CHLRE_12g549300v5 – Putative aquaporin, Chlamydomonas reinhardtii

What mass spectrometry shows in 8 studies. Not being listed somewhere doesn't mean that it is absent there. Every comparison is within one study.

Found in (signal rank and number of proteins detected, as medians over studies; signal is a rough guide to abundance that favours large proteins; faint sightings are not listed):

* cultured cells [no. 1300 of 2700 (7 studies, 900 to 1800)]

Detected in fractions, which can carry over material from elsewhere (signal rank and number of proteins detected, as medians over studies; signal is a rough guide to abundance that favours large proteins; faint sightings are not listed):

* thylakoids, BN-PAGE gel region [no. 240 of 820 (1 study)]

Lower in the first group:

* very low CO2 (24 h) vs high CO2, in wild type [Chlamydomonas reinhardtii CC-4349 cells grown photoautotrophically]: 1.6x (n=6)